Title: Neurochondrin (ncdn) in Danio rerio

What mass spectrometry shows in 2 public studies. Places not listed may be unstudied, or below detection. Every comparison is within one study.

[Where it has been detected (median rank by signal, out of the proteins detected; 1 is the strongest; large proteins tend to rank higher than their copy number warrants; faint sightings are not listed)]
- embryo | rank 2400 of 3800 (1 study)

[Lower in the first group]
- day 28 (late stationary phase) vs day 4 (early exponential phase) [zebrafish PAC2 embryonic cell line cultured cells]: 2.5-fold (n=3)
- day 18 (early stationary phase) vs day 7 (mid-exponential phase) [zebrafish PAC2 embryonic cell line cultured cells]: 2.6-fold (n=3)